Homo sapiens ZCCHC4 rRNA N(6)-adenosine-methyltransferase ZCCHC4

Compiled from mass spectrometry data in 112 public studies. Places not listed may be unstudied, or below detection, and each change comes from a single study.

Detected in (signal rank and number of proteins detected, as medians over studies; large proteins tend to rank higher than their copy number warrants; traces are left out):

- colorectal cancer organoid cells [rank 950 of 3000 (1 study)]
- IMR-90 cells [rank 2000 of 7500 (1 study)]
- iPSC-derived midbrain progenitor cells [rank 2600 of 6700 (1 study)]
- CD4+ CAR-T cells [rank 2300 of 5100 (1 study)]
- KM12 cells [rank 2700 of 6700 (1 study)]
- Flp-In T-REx 293 cells [rank 3100 of 8300 (1 study)]
- SUM159PT cells [rank 2900 of 6400 (1 study)]
- H1299 cells [rank 3200 of 7500 (2 studies, 2600 to 3700)]
- lymphoma cell lines [rank 3500 of 9100 (1 study)]
- SW620 cells [rank 3300 of 6500 (1 study)]
- RCC4 cells [rank 3200 of 6300 (1 study)]
- HCT-15 cells [rank 3000 of 5400 (1 study)]
- colon cancer cells [rank 3300 of 6100 (1 study)]
- germinal vesicle oocytes [rank 3300 of 6000 (1 study)]
- A375 cells [rank 3700 of 7400 (4 studies, 2700 to 5900)]
- PC-3 cells [rank 4300 of 9000 (1 study)]
- D283 Med cells [rank 4500 of 9600 (1 study)]
- MEG-01 cells [rank 4000 of 7400 (1 study)]
- prostate cancer cells [rank 4600 of 9600 (1 study)]
- Huh7 cells [rank 4400 of 8200 (5 studies, 3400 to 5600)]
- SNU-C5 cells (Homo sapiens with Escherichia coli) [rank 4700 of 9100 (1 study)]
- RC-K8 cells [rank 4400 of 7800 (1 study)]
- MelJuSo cells [rank 4000 of 6700 (1 study)]
- K562 cells [rank 4400 of 7700 (4 studies, 4300 to 5400)]
- U2OS cells [rank 4500 of 8100 (2 studies, 4300 to 4700)]
- THP-1 cells [rank 3700 of 5400 (2 studies, 3100 to 4300)]
- NCI-H660 cells [rank 4900 of 9500 (1 study)]
- HEK293 cells [rank 4700 of 8700 (7 studies, 2700 to 7300)]
- SNU-C5 cells [rank 4500 of 8000 (1 study)]
- HepG2 cells [rank 4600 of 8200 (5 studies, 2800 to 5800)]
- trophectoderm-like cells [rank 4900 of 8600 (1 study)]
- Jurkat cells [rank 4700 of 7700 (3 studies, 4400 to 6300)]
- U937 cells [rank 4500 of 7300 (1 study)]
- glioma stem cells [rank 4500 of 7000 (1 study)]
- MCF7 cells [rank 4900 of 8400 (2 studies, 4300 to 5500)]
- DU145 cells [rank 4200 of 6200 (2 studies)]
- LNCaP cells [rank 5100 of 8800 (1 study)]
- fibroblasts [rank 4700 of 7600 (1 study)]
- HT-29 cells [rank 5100 of 8600 (2 studies, 3600 to 6700)]
- NALM-6 cells [rank 5000 of 8100 (1 study)]
- embryoid bodies [rank 4800 of 7200 (1 study)]
- HEK293T cells [rank 5000 of 7800 (5 studies, 4600 to 5900)]
- LPS141 cells [rank 4600 of 6600 (1 study)]
- Huh7 cells (Homo sapiens with SARS coronavirus) [rank 4500 of 6500 (1 study)]
- melanoma cells [rank 4800 of 7400 (1 study)]
- SK-MEL-28 cells [rank 5900 of 11000 (1 study)]
- HMy2.C1R cells [rank 5000 of 7700 (1 study)]
- induced pluripotent stem cells [rank 5200 of 8400 (2 studies, 4700 to 5700)]
- HAP1 cells [rank 4800 of 7100 (2 studies, 4600 to 5000)]
- HMC3 cells [rank 5100 of 8200 (1 study)]
- RKO cells [rank 4900 of 7300 (1 study)]
- iPSC-derived cardiomyocytes [rank 6100 of 11000 (1 study)]
- HCT116 cells [rank 5300 of 8100 (8 studies, middle half 4500 to 5600)]
- CD4+ T cells [rank 5200 of 7700 (1 study)]
- 1321N1 cells [rank 6300 of 11000 (1 study)]
- A549 cells (Homo sapiens with Influenza A virus) [rank 5700 of 8600 (1 study)]
- PSN1 cells [rank 5800 of 8900 (1 study)]
- LP-1 cells [rank 5600 of 8100 (1 study)]
- MDA-MB-231 cells [rank 5800 of 8500 (4 studies, 5000 to 6400)]
- SW1463 cells [rank 6000 of 8600 (1 study)]
- LS180 cells [rank 6700 of 11000 (1 study)]
- T-REx-293 cells [rank 6100 of 8900 (1 study)]
- Merkel cell carcinoma xenograft tumor (Homo sapiens with Mus musculus) [rank 7300 of 11000 (1 study)]

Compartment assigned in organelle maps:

- nucleus [U2OS cells, NCI-H1568 cells, NCI-H1975 cells, NCI-H2009 cells, NCI-H727 cells, HEK293 cells]
- high-density nucleosol, including ribosome [HCC827 cells, MCF7 cells, NCI-H322 cells, U251 cells]

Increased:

- auxin-induced UPF1 depletion (24 h) vs DMSO, in human HCT116 cells with auxin-inducible degron-tagged UPF1: 1.6-fold (n=4)
- iPSC 201B7 vs parental dermal fibroblasts, in human induced pluripotent stem cells 201B7 vs human dermal fibroblasts HDF1388 in culture: 3.7-fold (n=3)
- chronic BRAF-inhibitor resistant vs parental, both DMSO-treated, in human K029A melanoma cells: 1.5-fold (n=3)
- 10 µM TCBPA vs DMSO (8 days), in in vitro differentiated human SGBS adipocytes: 3-fold (n=4)
- temozolomide for 13 days vs untreated, in human U251 glioblastoma cells under continuous temozolomide treatment: 2.1-fold (n=5)
- temozolomide for 21 days vs untreated, in human U251 glioblastoma cells under continuous temozolomide treatment: 2.3-fold (n=5)

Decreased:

- IKKα knockout vs wild type, in human colorectal cancer patient-derived organoid cells: quantified only in Wild type (n=3)
- menadione vs untreated, in human DU145 prostate cancer cells: 1.6-fold (n=4)
- gefitinib-resistant HCC827/GR vs parental HCC827, in human HCC827 lung adenocarcinoma cells: 1.8-fold (n=3)
- CB039 (24 h) vs DMSO, in human HCT-116 colon cancer cells: 1.8-fold (n=4)
- indisulam (24 h) vs DMSO, in human HCT116 cells: 5.1-fold (n=6)
- chronic heat stress 39 °C for 4 days vs 37 °C, wild type, in human HEK293T cells: 1.8-fold (n=3)
- 10 mM FAC with copper vs untreated, in human Huh7 hepatoma cells: 1.6-fold (n=4)
- replicative senescent vs proliferative, in NP-40-insoluble fraction of human IMR90 lung fibroblasts: 1.6-fold (n=4)
- replicative senescent vs proliferative, both ATP-supplemented, in NP-40-insoluble fraction of human IMR90 lung fibroblasts: 1.6-fold (n=4)
- DMAG-17 (3 days) vs untreated, in proliferative early-passage human IMR90 lung fibroblasts: 1.8-fold (n=3)
- serum starvation (0.01% FBS, 1 day) vs complete medium, in proliferative early-passage human IMR90 lung fibroblasts: 1.5-fold (n=3)
- day 7 of neuronal induction vs undifferentiated iPSCs, in human iPSC-derived cells carrying doxycycline-inducible NGN2, cultured feeder-free: 2.3-fold (n=3)
- day 14 of neuronal induction vs undifferentiated iPSCs, in human iPSC-derived cells carrying doxycycline-inducible NGN2, cultured feeder-free: 1.6-fold (n=3)
- iPSC-derived endothelial cells (day 21) vs undifferentiated iPSCs, in human iPSC-derived endothelial cells vs human induced pluripotent stem cells: quantified only in iPSC (n=3)
- day 10 of neuronal differentiation vs undifferentiated iPSCs, in human KOLF2.1J iPSCs differentiated into neurons in culture: 3.2-fold (n=5)
- day 21 of neuronal differentiation vs undifferentiated iPSCs, in human KOLF2.1J iPSCs differentiated into neurons in culture: 6.2-fold (n=5)
- LNCaP prostate cancer cells vs benign RWPE-1 cells, both in MEM, in human LNCaP prostate cancer cells vs human RWPE-1 benign prostate epithelial cells: 1.5-fold (n=3)
- 10 nM R1881 vs ethanol vehicle, in human LNCaP cells grown in charcoal-stripped serum medium: 3-fold (n=3)
- palbociclib (7 days) vs DMSO, in serum-containing medium, in human MDA-MB-231 breast cancer cells: 2.6-fold (n=2)
- palbociclib (7 days) vs DMSO, serum-free medium for the last 24 h, in human MDA-MB-231 breast cancer cells: 2.4-fold (n=3)
- radioresistant vs parental (radiosensitive), in human MDA-MB-231 triple-negative breast cancer cells: 2.7-fold (n=3)
- RMC-7977 (168 h) vs DMSO, in human PANC-1 pancreatic cancer cells: 3.1-fold (n=3)
- 500 nM brequinar (7 days) vs DMSO, in human PaTu-8902 pancreatic cancer cells: 1.4-fold (n=3)
- 5 uM brequinar (7 days) vs DMSO, in human PaTu-8902 pancreatic cancer cells: 1.3-fold (n=3)
- JNJ-64619178 plus indisulam (96 h) vs DMSO, in human PSN1 pancreatic cancer cells: 1.7-fold (n=8)
- palbociclib alone (enlarged) vs palbociclib plus Torin1 for 6 days, in human RPE1 cells arrested in G1 with palbociclib: 1.5-fold (n=3)
- temozolomide for 6 days vs untreated, in human U251 glioblastoma cells under continuous temozolomide treatment: quantified only in Day 0 (n=5)
- temozolomide for 10 days vs untreated, in human U251 glioblastoma cells under continuous temozolomide treatment: quantified only in Day 0 (n=5)

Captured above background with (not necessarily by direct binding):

- ADAR1 p110 wild-type bait vs GFP control bait, no interferon, in tagged-bait pull-downs from human Flp-In T-REx 293 cells: quantified only in p110 WT untreated (n=3)
- ADAR1 p150 wild-type bait vs GFP control bait, no interferon, in tagged-bait pull-downs from human Flp-In T-REx 293 cells: quantified only in p150 WT untreated (n=2)
- ADAR1 p110 wild-type bait vs GFP control bait, interferon treated, in tagged-bait pull-downs from human Flp-In T-REx 293 cells: quantified only in p110 WT IFN (n=3)
- ADAR1 p150 wild-type bait vs GFP control bait, interferon treated, in tagged-bait pull-downs from human Flp-In T-REx 293 cells: quantified only in p150 WT IFN (n=3)
- ZCCHC4-GFP pull-down vs GFP alone, in anti-GFP pull-downs from human HEK293 cells expressing ZCCHC4-GFP vs anti-GFP pull-downs from human HEK293 cells expressing GFP: quantified only in ZCCHC4-GFP (n=6)
- Flag-YTHDC1 pull-down vs empty vector pull-down, in anti-FLAG pull-downs from human HEK293T cells: 6-fold (n=3)